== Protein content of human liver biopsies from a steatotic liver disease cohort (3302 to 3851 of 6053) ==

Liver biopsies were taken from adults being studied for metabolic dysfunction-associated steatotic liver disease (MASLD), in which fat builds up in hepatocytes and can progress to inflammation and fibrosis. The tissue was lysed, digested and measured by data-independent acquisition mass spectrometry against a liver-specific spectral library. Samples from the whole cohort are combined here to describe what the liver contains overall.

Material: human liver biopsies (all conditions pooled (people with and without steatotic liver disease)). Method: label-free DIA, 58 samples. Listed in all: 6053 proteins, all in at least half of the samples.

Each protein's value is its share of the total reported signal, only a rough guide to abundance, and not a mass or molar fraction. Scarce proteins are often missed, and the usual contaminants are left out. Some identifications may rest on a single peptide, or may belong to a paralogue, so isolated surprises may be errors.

- NRAS [P01111]; 19 ppm
- ATP13A1 [Q9HD20]; 19 ppm
- HNF4A [P41235]; 19 ppm
- UQCR11 [O14957]; 19 ppm, detected in 33 of 58
- PROS1 [P07225]; 19 ppm
- ITSN1 [Q15811]; 19 ppm
- MRPL4 [Q9BYD3]; 19 ppm, detected in 57 of 58
- SLC30A1 [Q9Y6M5]; 19 ppm
- GLA [P06280]; 19 ppm, detected in 57 of 58
- TMLHE [Q9NVH6]; 19 ppm, detected in 57 of 58
- NRDC [O43847]; 19 ppm
- ACAD10 [Q6JQN1]; 19 ppm
- SEC16B [Q96JE7]; 19 ppm
- WASH3P/WASH2P [C4AMC7]; 19 ppm
- TUBG1 [P23258]; 19 ppm
- ARMC10 [Q8N2F6]; 19 ppm
- ZCCHC8 [Q6NZY4]; 19 ppm
- PRSS57 [Q6UWY2]; 19 ppm, detected in 33 of 58
- APOC1 [P02654]; 19 ppm, detected in 54 of 58
- BAG1 [Q99933]; 19 ppm, detected in 57 of 58
- CPN2 [P22792]; 19 ppm
- STK24 [Q9Y6E0]; 19 ppm
- BOLA2 [Q9H3K6]; 19 ppm, detected in 56 of 58
- CLEC3B [P05452]; 19 ppm
- MT-ND5 [P03915]; 19 ppm, detected in 57 of 58
- RNASET2 [O00584]; 19 ppm
- RBM47 [A0AV96]; 19 ppm
- SC5D [O75845]; 19 ppm
- KYAT1 [Q16773]; 19 ppm
- RABGGTB [P53611]; 19 ppm
- SRSF10 [O75494]; 19 ppm
- ATPAF1 [Q5TC12]; 19 ppm
- WASHC3 [Q9Y3C0]; 19 ppm, detected in 57 of 58
- TXLNA [P40222]; 19 ppm
- EPB42 [P16452]; 18 ppm
- GLOD5 [A6NK44]; 18 ppm, detected in 57 of 58
- CDH5 [P33151]; 18 ppm, detected in 57 of 58
- SULT1A3/SULT1A4 [P0DMM9]; 18 ppm, detected in 57 of 58
- SNX4 [O95219]; 18 ppm
- SLC16A1 [P53985]; 18 ppm
- DSG2 [Q14126]; 18 ppm
- ATL2 [Q8NHH9]; 18 ppm
- COA3 [Q9Y2R0]; 18 ppm
- PPP1R12A [O14974]; 18 ppm
- MAN2B2 [Q9Y2E5]; 18 ppm, detected in 57 of 58
- OAS2 [P29728]; 18 ppm
- SART3 [Q15020]; 18 ppm
- SLC30A10 [Q6XR72]; 18 ppm
- AZU1 [P20160]; 18 ppm, detected in 57 of 58
- SKIC2 [Q15477]; 18 ppm
- ABI3 [Q9P2A4]; 18 ppm
- TAOK1 [Q7L7X3]; 18 ppm, detected in 57 of 58
- HMGN5 [P82970]; 18 ppm
- MRPS11 [P82912]; 18 ppm
- KIAA1671 [Q9BY89]; 18 ppm, detected in 56 of 58
- TTC1 [Q99614]; 18 ppm
- SCAMP3 [O14828]; 18 ppm
- OMA1 [Q96E52]; 18 ppm
- RHOB [P62745]; 18 ppm
- FKBP8 [Q14318]; 18 ppm
- SNTB2 [Q13425]; 18 ppm
- VMP1 [Q96GC9]; 18 ppm, detected in 57 of 58
- FLAD1 [Q8NFF5]; 18 ppm
- FRRS1 [Q6ZNA5]; 18 ppm, detected in 51 of 58
- SUPT5H [O00267]; 18 ppm
- UBR4 [Q5T4S7]; 18 ppm
- SELENOP [P49908]; 18 ppm, detected in 56 of 58
- SUPT16H [Q9Y5B9]; 18 ppm
- RABAC1 [Q9UI14]; 18 ppm
- RIPK1 [Q13546]; 18 ppm
- IFI16 [Q16666]; 18 ppm
- SLC29A1 [Q99808]; 18 ppm
- WDR18 [Q9BV38]; 18 ppm
- SLC27A4 [Q6P1M0]; 18 ppm, detected in 57 of 58
- ZNRF2 [Q8NHG8]; 18 ppm
- VASN [Q6EMK4]; 18 ppm
- LMAN2L [Q9H0V9]; 18 ppm
- TMEM120A [Q9BXJ8]; 18 ppm
- LSM12 [Q3MHD2]; 18 ppm
- RAP2B [P61225]; 18 ppm
- ARFIP1 [P53367]; 18 ppm
- SMC3 [Q9UQE7]; 18 ppm
- FGL1 [Q08830]; 18 ppm
- NHERF2 [Q15599]; 18 ppm
- SF3B4 [Q15427]; 18 ppm
- NFIC [P08651]; 18 ppm
- FAAH [O00519]; 18 ppm
- RNPS1 [Q15287]; 18 ppm
- WASHC5 [Q12768]; 18 ppm
- SNX27 [Q96L92]; 18 ppm
- IFITM3 [Q01628]; 18 ppm, detected in 57 of 58
- VIPAS39 [Q9H9C1]; 18 ppm
- STAT5B [P51692]; 18 ppm
- PPP2R5A [Q15172]; 18 ppm
- RRP12 [Q5JTH9]; 18 ppm
- FAM3C [Q92520]; 18 ppm
- PFDN5 [Q99471]; 18 ppm
- TSPAN9 [O75954]; 18 ppm
- CPD [O75976]; 18 ppm, detected in 55 of 58
- NCKAP1 [Q9Y2A7]; 18 ppm
- PLEKHO2 [Q8TD55]; 18 ppm
- HK3 [P52790]; 18 ppm
- UBE3A [Q05086]; 18 ppm
- PFN3 [P60673]; 18 ppm, detected in 52 of 58
- ASF1A [Q9Y294]; 18 ppm, detected in 53 of 58
- MST1 [P26927]; 18 ppm
- LRSAM1 [Q6UWE0]; 18 ppm
- HMGN3 [Q15651]; 18 ppm
- USE1 [Q9NZ43]; 18 ppm
- RAB17 [Q9H0T7]; 18 ppm, detected in 57 of 58
- HAX1 [O00165]; 18 ppm, detected in 57 of 58
- MRPS12 [O15235]; 18 ppm, detected in 51 of 58
- NT5C [Q8TCD5]; 18 ppm, detected in 57 of 58
- LCAT [P04180]; 18 ppm, detected in 57 of 58
- SEPTIN6 [Q14141]; 18 ppm
- IGFALS [P35858]; 18 ppm
- STAB1 [Q9NY15]; 18 ppm
- AMDHD2 [Q9Y303]; 18 ppm
- PTPN1 [P18031]; 18 ppm
- ACBD3 [Q9H3P7]; 18 ppm
- SRSF11 [Q05519]; 18 ppm
- TBCEL [Q5QJ74]; 18 ppm
- PLEKHA7 [Q6IQ23]; 18 ppm
- AGPAT5 [Q9NUQ2]; 18 ppm
- PRPF4 [O43172]; 18 ppm
- GHDC [Q8N2G8]; 18 ppm
- MT-CO3 [P00414]; 18 ppm
- GMEB1 [Q9Y692]; 18 ppm, detected in 35 of 58
- ANGPTL6 [Q8NI99]; 18 ppm
- IFNAR1 [P17181]; 17 ppm, detected in 42 of 58
- UBE2L5 [A0A1B0GUS4]; 17 ppm, detected in 50 of 58
- NMD3 [Q96D46]; 17 ppm
- RETREG3 [Q86VR2]; 17 ppm
- COX18 [Q8N8Q8]; 17 ppm, detected in 55 of 58
- MRPL37 [Q9BZE1]; 17 ppm
- FBXO2 [Q9UK22]; 17 ppm, detected in 55 of 58
- ASCC3 [Q8N3C0]; 17 ppm
- PTPRC [P08575]; 17 ppm
- RAB22A [Q9UL26]; 17 ppm, detected in 57 of 58
- C6orf120 [Q7Z4R8]; 17 ppm
- TP53RK [Q96S44]; 17 ppm
- DKC1 [O60832]; 17 ppm
- PCNP [Q8WW12]; 17 ppm
- VAMP3 [Q15836]; 17 ppm
- SFXN4 [Q6P4A7]; 17 ppm
- CLINT1 [Q14677]; 17 ppm
- VPS36 [Q86VN1]; 17 ppm
- FNTA [P49354]; 17 ppm
- CAVIN3 [Q969G5]; 17 ppm
- LCLAT1 [Q6UWP7]; 17 ppm
- TMEM256 [Q8N2U0]; 17 ppm, detected in 57 of 58
- GOLGA2 [Q08379]; 17 ppm
- FAM98A [Q8NCA5]; 17 ppm
- COMMD3 [Q9UBI1]; 17 ppm
- CORO7 [P57737]; 17 ppm
- YAP1 [P46937]; 17 ppm
- PGLYRP2 [Q96PD5]; 17 ppm
- PDPR [Q8NCN5]; 17 ppm
- NEB [P20929]; 17 ppm, detected in 50 of 58
- MLXIPL [Q9NP71]; 17 ppm
- C8G [P07360]; 17 ppm
- DDO [Q99489]; 17 ppm
- FAM107B [Q9H098]; 17 ppm
- AARS2 [Q5JTZ9]; 17 ppm
- GRIPAP1 [Q4V328]; 17 ppm
- ATP6V1H [Q9UI12]; 17 ppm
- STAT2 [P52630]; 17 ppm
- PTTG1IP [P53801]; 17 ppm
- ARHGAP17 [Q68EM7]; 17 ppm
- CASP3 [P42574]; 17 ppm
- MT-ATP8 [P03928]; 17 ppm, detected in 52 of 58
- RBM28 [Q9NW13]; 17 ppm, detected in 57 of 58
- KCTD12 [Q96CX2]; 17 ppm
- SGCB [Q16585]; 17 ppm, detected in 36 of 58
- TRAPPC6B [Q86SZ2]; 17 ppm, detected in 56 of 58
- EPDR1 [Q9UM22]; 17 ppm, detected in 57 of 58
- COG7 [P83436]; 17 ppm
- BABAM1 [Q9NWV8]; 17 ppm
- MRPL21 [Q7Z2W9]; 17 ppm
- UNC45A [Q9H3U1]; 17 ppm
- ANXA13 [P27216]; 17 ppm, detected in 57 of 58
- ANG [P03950]; 17 ppm
- POLR2E [P19388]; 17 ppm
- TMEM30A [Q9NV96]; 17 ppm
- DFFA [O00273]; 17 ppm
- CUL4A [Q13619]; 17 ppm
- ITPRID2 [P28290]; 17 ppm
- GLYR1 [Q49A26]; 17 ppm
- MCAT [Q8IVS2]; 17 ppm
- SERPINA6 [P08185]; 17 ppm
- LANCL2 [Q9NS86]; 17 ppm
- NDUFAF5 [Q5TEU4]; 17 ppm, detected in 55 of 58
- ENDOD1 [O94919]; 17 ppm
- SHC1 [P29353]; 17 ppm
- TES [Q9UGI8]; 17 ppm
- PDPK1 [O15530]; 17 ppm
- SCPEP1 [Q9HB40]; 17 ppm
- ZRANB2 [O95218]; 17 ppm
- F7 [P08709]; 17 ppm
- BAZ1B [Q9UIG0]; 17 ppm, detected in 55 of 58
- PREB [Q9HCU5]; 17 ppm
- MYO7A [Q13402]; 17 ppm
- NFYB [P25208]; 17 ppm
- FGD4 [Q96M96]; 17 ppm
- RFC5 [P40937]; 17 ppm, detected in 54 of 58
- PLIN5 [Q00G26]; 17 ppm
- DHRSX [Q8N5I4]; 17 ppm
- SF1 [Q15637]; 17 ppm
- YIF1A [O95070]; 17 ppm, detected in 54 of 58
- TPD52L1 [Q16890]; 17 ppm
- CHTOP [Q9Y3Y2]; 17 ppm
- CHERP [Q8IWX8]; 17 ppm, detected in 57 of 58
- FTSJ3 [Q8IY81]; 17 ppm
- ZNRD2 [O60232]; 17 ppm, detected in 57 of 58
- RAC3 [P60763]; 17 ppm, detected in 46 of 58
- RBMXL1 [Q96E39]; 17 ppm
- HACD2 [Q6Y1H2]; 17 ppm
- ARFGEF2 [Q9Y6D5]; 16 ppm
- HIP1 [O00291]; 16 ppm
- RAF1 [P04049]; 16 ppm
- ERAP2 [Q6P179]; 16 ppm, detected in 53 of 58
- YARS2 [Q9Y2Z4]; 16 ppm
- CFHR4 [Q92496]; 16 ppm, detected in 52 of 58
- CYP7B1 [O75881]; 16 ppm
- TATDN1 [Q6P1N9]; 16 ppm
- EIF2B5 [Q13144]; 16 ppm
- SMLR1 [H3BR10]; 16 ppm, detected in 43 of 58
- NFKB1 [P19838]; 16 ppm
- ATP2C1 [P98194]; 16 ppm
- OXR1 [Q8N573]; 16 ppm
- TM9SF1 [O15321]; 16 ppm
- ITPK1 [Q13572]; 16 ppm, detected in 56 of 58
- PPIH [O43447]; 16 ppm, detected in 57 of 58
- THOC3 [Q96J01]; 16 ppm, detected in 55 of 58
- CDC34 [P49427]; 16 ppm, detected in 56 of 58
- CDC27 [P30260]; 16 ppm
- IDNK [Q5T6J7]; 16 ppm
- NSUN2 [Q08J23]; 16 ppm
- CPB2 [Q96IY4]; 16 ppm, detected in 57 of 58
- FABP4 [P15090]; 16 ppm
- ARRB1 [P49407]; 16 ppm
- MAP2K4 [P45985]; 16 ppm
- CHMP4A [Q9BY43]; 16 ppm
- COL5A1 [P20908]; 16 ppm
- SETD7 [Q8WTS6]; 16 ppm
- CERS4 [Q9HA82]; 16 ppm
- DHRS2 [Q13268]; 16 ppm, detected in 43 of 58
- EVL [Q9UI08]; 16 ppm
- YKT6 [O15498]; 16 ppm
- RBM12 [Q9NTZ6]; 16 ppm
- INPP1 [P49441]; 16 ppm
- MARCHF5 [Q9NX47]; 16 ppm
- UBA3 [Q8TBC4]; 16 ppm
- ENG [P17813]; 16 ppm
- DCTN5 [Q9BTE1]; 16 ppm, detected in 57 of 58
- CHMP1A [Q9HD42]; 16 ppm
- ELMO1 [Q92556]; 16 ppm
- CUL3 [Q13618]; 16 ppm
- ATP2B2 [Q01814]; 16 ppm
- CD44 [P16070]; 16 ppm
- SH3GLB1 [Q9Y371]; 16 ppm
- TCERG1 [O14776]; 16 ppm
- LIMA1 [Q9UHB6]; 16 ppm
- SDE2 [Q6IQ49]; 16 ppm, detected in 56 of 58
- STAM2 [O75886]; 16 ppm
- PFKP [Q01813]; 16 ppm, detected in 40 of 58
- RRP1 [P56182]; 16 ppm, detected in 57 of 58
- MICOS13 [Q5XKP0]; 16 ppm
- PDLIM7 [Q9NR12]; 16 ppm
- APIP [Q96GX9]; 16 ppm
- VWA5A [O00534]; 16 ppm
- ARMCX3 [Q9UH62]; 16 ppm
- USP39 [Q53GS9]; 16 ppm
- PPIG [Q13427]; 16 ppm
- MAP4K4 [O95819]; 16 ppm
- PLBD1 [Q6P4A8]; 16 ppm
- MT-ND6 [P03923]; 16 ppm, detected in 38 of 58
- GAK [O14976]; 16 ppm
- SMARCA2 [P51531]; 16 ppm
- NUP214 [P35658]; 16 ppm
- DDX39A [O00148]; 16 ppm, detected in 53 of 58
- TMEM176A [Q96HP8]; 16 ppm, detected in 57 of 58
- SLC35A4 [L0R6Q1]; 16 ppm, detected in 57 of 58
- DIO1 [P49895]; 16 ppm
- AASDHPPT [Q9NRN7]; 16 ppm
- PWP2 [Q15269]; 16 ppm, detected in 47 of 58
- SLC35D1 [Q9NTN3]; 16 ppm
- CUL4B [Q13620]; 16 ppm
- SLC25A24 [Q6NUK1]; 16 ppm
- GM2A [P17900]; 16 ppm
- PHF6 [Q8IWS0]; 16 ppm, detected in 50 of 58
- NOP2 [P46087]; 16 ppm
- SDC2 [P34741]; 16 ppm, detected in 57 of 58
- ZHX3 [Q9H4I2]; 16 ppm, detected in 57 of 58
- CCDC167 [Q9P0B6]; 16 ppm, detected in 35 of 58
- PPFIBP2 [Q8ND30]; 16 ppm
- TSPAN6 [O43657]; 16 ppm
- UTRN [P46939]; 16 ppm
- METAP1 [P53582]; 16 ppm
- TBC1D5 [Q92609]; 16 ppm
- GOSR1 [O95249]; 16 ppm
- OGFR [Q9NZT2]; 16 ppm
- SMU1 [Q2TAY7]; 16 ppm
- SNAP23 [O00161]; 16 ppm
- NTMT1 [Q9BV86]; 16 ppm
- WIPI2 [Q9Y4P8]; 16 ppm
- GALNS [P34059]; 16 ppm
- IGHV5-10-1 [A0A0J9YXX1]; 16 ppm, detected in 44 of 58
- CAPG [P40121]; 16 ppm
- ITGAX [P20702]; 16 ppm, detected in 56 of 58
- RAB8B [Q92930]; 16 ppm
- UBXN6 [Q9BZV1]; 16 ppm
- CAPN7 [Q9Y6W3]; 16 ppm
- GRK2 [P25098]; 16 ppm, detected in 57 of 58
- PLOD1 [Q02809]; 16 ppm
- PPP1R37 [O75864]; 16 ppm, detected in 40 of 58
- NUP160 [Q12769]; 16 ppm, detected in 56 of 58
- GNL2 [Q13823]; 16 ppm, detected in 48 of 58
- IFT20 [Q8IY31]; 16 ppm, detected in 30 of 58
- CYB5R2 [Q6BCY4]; 16 ppm
- BAD [Q92934]; 16 ppm
- ARVCF [O00192]; 16 ppm
- CLASP1 [Q7Z460]; 16 ppm
- NPEPL1 [Q8NDH3]; 16 ppm
- SDF4 [Q9BRK5]; 16 ppm
- STAMBP [O95630]; 16 ppm
- NUDT19 [A8MXV4]; 16 ppm, detected in 57 of 58
- CFHR5 [Q9BXR6]; 15 ppm, detected in 57 of 58
- VPS26B [Q4G0F5]; 15 ppm
- MET [P08581]; 15 ppm
- RPA3 [P35244]; 15 ppm
- PALM [O75781]; 15 ppm
- MRPL40 [Q9NQ50]; 15 ppm
- METAP2 [P50579]; 15 ppm
- ALOX5AP [P20292]; 15 ppm, detected in 36 of 58
- IL18 [Q14116]; 15 ppm, detected in 54 of 58
- ADISSP [Q9GZN8]; 15 ppm
- CHPT1 [Q8WUD6]; 15 ppm
- HGH1 [Q9BTY7]; 15 ppm
- PPFIBP1 [Q86W92]; 15 ppm
- EFEMP1 [Q12805]; 15 ppm
- DYNLRB1 [Q9NP97]; 15 ppm, detected in 57 of 58
- PAFAH2 [Q99487]; 15 ppm
- LYRM4 [Q9HD34]; 15 ppm, detected in 55 of 58
- DES [P17661]; 15 ppm, detected in 37 of 58
- GCA [P28676]; 15 ppm
- POP7 [O75817]; 15 ppm, detected in 50 of 58
- LRRFIP2 [Q9Y608]; 15 ppm
- CWC15 [Q9P013]; 15 ppm
- VPS35L [Q7Z3J2]; 15 ppm
- ACOT4 [Q8N9L9]; 15 ppm, detected in 53 of 58
- NUP50 [Q9UKX7]; 15 ppm
- ABCD1 [P33897]; 15 ppm
- NEU1 [Q99519]; 15 ppm, detected in 56 of 58
- MUCL1 [Q96DR8]; 15 ppm, detected in 49 of 58
- SNRPF [P62306]; 15 ppm
- ANKFY1 [Q9P2R3]; 15 ppm
- HIP1R [O75146]; 15 ppm
- MASP1 [P48740]; 15 ppm
- ITPA [Q9BY32]; 15 ppm
- FARP1 [Q9Y4F1]; 15 ppm
- MRPS6 [P82932]; 15 ppm
- PARP14 [Q460N5]; 15 ppm
- CD99L2 [Q8TCZ2]; 15 ppm
- ERI3 [O43414]; 15 ppm, detected in 57 of 58
- SELENOT [P62341]; 15 ppm
- NUP205 [Q92621]; 15 ppm
- RDH5 [Q92781]; 15 ppm
- MTOR [P42345]; 15 ppm
- NPL [Q9BXD5]; 15 ppm
- FBXL8 [Q96CD0]; 15 ppm, detected in 56 of 58
- GIMAP1 [Q8WWP7]; 15 ppm
- PSIP1 [O75475]; 15 ppm
- NLRX1 [Q86UT6]; 15 ppm
- CAMK1 [Q14012]; 15 ppm
- PRKACA [P17612]; 15 ppm
- RAI14 [Q9P0K7]; 15 ppm
- LRRFIP1 [Q32MZ4]; 15 ppm
- HSPH1 [Q92598]; 15 ppm
- NOL6 [Q9H6R4]; 15 ppm
- RBM10 [P98175]; 15 ppm
- LGALS8 [O00214]; 15 ppm
- ATF1 [P18846]; 15 ppm, detected in 52 of 58
- ZNF148 [Q9UQR1]; 15 ppm, detected in 41 of 58
- C19orf12 [Q9NSK7]; 15 ppm, detected in 56 of 58
- SCAMP2 [O15127]; 15 ppm
- TMEM19 [Q96HH6]; 15 ppm, detected in 56 of 58
- SLC35A3 [Q9Y2D2]; 15 ppm, detected in 53 of 58
- CAB39 [Q9Y376]; 15 ppm
- DHX8 [Q14562]; 15 ppm
- UBE2Z [Q9H832]; 15 ppm
- EXOSC6 [Q5RKV6]; 15 ppm
- GLG1 [Q92896]; 15 ppm
- SELENOF [O60613]; 15 ppm
- EFR3A [Q14156]; 15 ppm
- IGKV2-24 [A0A0C4DH68]; 15 ppm, detected in 55 of 58
- FCSK [Q8N0W3]; 15 ppm
- RIC8A [Q9NPQ8]; 15 ppm
- GPAA1 [O43292]; 15 ppm, detected in 51 of 58
- ALG6 [Q9Y672]; 15 ppm, detected in 55 of 58
- DNAJC1 [Q96KC8]; 15 ppm
- SCAF4 [O95104]; 15 ppm
- GOLT1B [Q9Y3E0]; 15 ppm, detected in 56 of 58
- TMEM141 [Q96I45]; 15 ppm, detected in 43 of 58
- NCEH1 [Q6PIU2]; 15 ppm
- PRKAB1 [Q9Y478]; 15 ppm
- IFIT3 [O14879]; 15 ppm
- DENND10 [Q8TCE6]; 15 ppm
- CHD4 [Q14839]; 15 ppm
- TIMM21 [Q9BVV7]; 15 ppm
- DCAF7 [P61962]; 15 ppm, detected in 56 of 58
- LYVE1 [Q9Y5Y7]; 15 ppm
- MFAP5 [Q13361]; 15 ppm
- IFIT2 [P09913]; 15 ppm, detected in 57 of 58
- RNF14 [Q9UBS8]; 15 ppm
- PLD1 [Q13393]; 15 ppm, detected in 57 of 58
- TOR1B [O14657]; 15 ppm
- LPGAT1 [Q92604]; 15 ppm
- LYSMD2 [Q8IV50]; 15 ppm, detected in 51 of 58
- TMEM41B [Q5BJD5]; 15 ppm
- PTPN6 [P29350]; 15 ppm
- THUMPD1 [Q9NXG2]; 15 ppm
- PRKAB2 [O43741]; 15 ppm
- DAB2 [P98082]; 15 ppm
- PCMTD1 [Q96MG8]; 15 ppm, detected in 56 of 58
- PRORP [O15091]; 15 ppm, detected in 57 of 58
- MAP2K6 [P52564]; 15 ppm
- MRPL3 [P09001]; 15 ppm, detected in 56 of 58
- SLTM [Q9NWH9]; 15 ppm
- PLCD1 [P51178]; 15 ppm
- FHL2 [Q14192]; 15 ppm, detected in 57 of 58
- JAK1 [P23458]; 15 ppm
- ARHGEF12 [Q9NZN5]; 15 ppm
- EHBP1 [Q8NDI1]; 15 ppm
- EXOC4 [Q96A65]; 15 ppm
- IGLV3-9 [A0A075B6K5]; 15 ppm
- HBS1L [Q9Y450]; 15 ppm
- YIPF3 [Q9GZM5]; 15 ppm, detected in 56 of 58
- ELAC2 [Q9BQ52]; 15 ppm
- PLGRKT [Q9HBL7]; 15 ppm, detected in 53 of 58
- CSNK2A2 [P19784]; 14 ppm
- AP1S2 [P56377]; 14 ppm, detected in 55 of 58
- GPLD1 [P80108]; 14 ppm, detected in 57 of 58
- MAN2B1 [O00754]; 14 ppm
- FES [P07332]; 14 ppm
- MCFD2 [Q8NI22]; 14 ppm, detected in 57 of 58
- RAD50 [Q92878]; 14 ppm
- CKB [P12277]; 14 ppm
- WDR82 [Q6UXN9]; 14 ppm
- CSRP2 [Q16527]; 14 ppm
- PTPN9 [P43378]; 14 ppm, detected in 51 of 58
- ARHGEF7 [Q14155]; 14 ppm
- GRB14 [Q14449]; 14 ppm
- PI4KA [P42356]; 14 ppm
- WDFY3 [Q8IZQ1]; 14 ppm, detected in 45 of 58
- MRPL27 [Q9P0M9]; 14 ppm, detected in 57 of 58
- PPP4C [P60510]; 14 ppm, detected in 55 of 58
- FKBP15 [Q5T1M5]; 14 ppm
- TMEM245 [Q9H330]; 14 ppm
- PEX11A [O75192]; 14 ppm, detected in 57 of 58
- VPS13C [Q709C8]; 14 ppm
- AIDA [Q96BJ3]; 14 ppm
- NDUFAF3 [Q9BU61]; 14 ppm
- LCP2 [Q13094]; 14 ppm, detected in 54 of 58
- OIT3 [Q8WWZ8]; 14 ppm
- GPS1 [Q13098]; 14 ppm
- ATP2B4 [P23634]; 14 ppm
- VPS26C [O14972]; 14 ppm
- CRELD1 [Q96HD1]; 14 ppm
- ITGB2 [P05107]; 14 ppm
- RAB29 [O14966]; 14 ppm, detected in 57 of 58
- STRN [O43815]; 14 ppm
- NOC2L [Q9Y3T9]; 14 ppm
- TAP1 [Q03518]; 14 ppm
- CHMP3 [Q9Y3E7]; 14 ppm, detected in 55 of 58
- GAPVD1 [Q14C86]; 14 ppm
- HERC4 [Q5GLZ8]; 14 ppm, detected in 57 of 58
- CCDC88A [Q3V6T2]; 14 ppm, detected in 39 of 58
- OVCA2 [Q8WZ82]; 14 ppm
- TLN2 [Q9Y4G6]; 14 ppm
- SIRPA [P78324]; 14 ppm
- TMOD1 [P28289]; 14 ppm
- RBM25 [P49756]; 14 ppm
- MGAT2 [Q10469]; 14 ppm, detected in 57 of 58
- CXorf38 [Q8TB03]; 14 ppm, detected in 53 of 58
- RABIF [P47224]; 14 ppm, detected in 38 of 58
- ANGPTL3 [Q9Y5C1]; 14 ppm
- AGO3 [Q9H9G7]; 14 ppm, detected in 52 of 58
- IK [Q13123]; 14 ppm
- CIAO3 [Q9H6Q4]; 14 ppm, detected in 57 of 58
- TRIO [O75962]; 14 ppm, detected in 29 of 58
- MRPS21 [P82921]; 14 ppm, detected in 57 of 58
- IGHV4-28 [A0A0C4DH34]; 14 ppm, detected in 57 of 58
- EXOC2 [Q96KP1]; 14 ppm
- BPI [P17213]; 14 ppm, detected in 57 of 58
- MIPEP [Q99797]; 14 ppm
- JTB [O76095]; 14 ppm
- LSP1 [P33241]; 14 ppm
- ARSB [P15848]; 14 ppm
- IGFBP3 [P17936]; 14 ppm, detected in 54 of 58
- NUCB2 [P80303]; 14 ppm
- RILP [Q96NA2]; 14 ppm
- FXN [Q16595]; 14 ppm
- NDUFAF7 [Q7L592]; 14 ppm, detected in 57 of 58
- MFAP1 [P55081]; 14 ppm, detected in 56 of 58
- FAM114A2 [Q9NRY5]; 14 ppm
- ALG13 [Q9NP73]; 14 ppm
- PIK3R1 [P27986]; 14 ppm
- MYD88 [Q99836]; 14 ppm
- PPAT [Q06203]; 14 ppm
- PSME3 [P61289]; 14 ppm
- RTF1 [Q92541]; 14 ppm, detected in 57 of 58
- WDR43 [Q15061]; 14 ppm
- CRYZL1 [O95825]; 14 ppm
- TMEM106B [Q9NUM4]; 14 ppm
- SFT2D2 [O95562]; 14 ppm, detected in 53 of 58
- MRPS7 [Q9Y2R9]; 14 ppm
- SLC43A3 [Q8NBI5]; 14 ppm, detected in 57 of 58
- CACFD1 [Q9UGQ2]; 14 ppm, detected in 55 of 58
- KGD4 [P82909]; 14 ppm
- MYORG [Q6NSJ0]; 14 ppm, detected in 57 of 58
- ERGIC3 [Q9Y282]; 14 ppm
- MRPL20 [Q9BYC9]; 14 ppm
- DDX50 [Q9BQ39]; 14 ppm
- MRPS16 [Q9Y3D3]; 14 ppm, detected in 54 of 58
- PTGIS [Q16647]; 14 ppm, detected in 56 of 58
- COMMD4 [Q9H0A8]; 14 ppm
- TRAPPC4 [Q9Y296]; 14 ppm
- MRPL39 [Q9NYK5]; 14 ppm
- DTNB [O60941]; 14 ppm
- CUL2 [Q13617]; 14 ppm
- APBB1IP [Q7Z5R6]; 14 ppm
- CMTM6 [Q9NX76]; 14 ppm, detected in 54 of 58
- SFT2D3 [Q587I9]; 14 ppm
- BAG2 [O95816]; 14 ppm
- EXOC8 [Q8IYI6]; 14 ppm
- PTPN23 [Q9H3S7]; 14 ppm
- CADM1 [Q9BY67]; 14 ppm
- EGLN1 [Q9GZT9]; 14 ppm
- ARAP1 [Q96P48]; 14 ppm, detected in 57 of 58
- FKBP9 [O95302]; 14 ppm
- FAM177A1 [Q8N128]; 14 ppm, detected in 56 of 58
- PXMP4 [Q9Y6I8]; 14 ppm
- MRPS2 [Q9Y399]; 14 ppm, detected in 57 of 58
- PTCD3 [Q96EY7]; 14 ppm
- PGM5 [Q15124]; 14 ppm
- CCDC50 [Q8IVM0]; 14 ppm, detected in 57 of 58
- ITGA9 [Q13797]; 14 ppm
- BRCC3 [P46736]; 14 ppm
- NCBP2 [P52298]; 14 ppm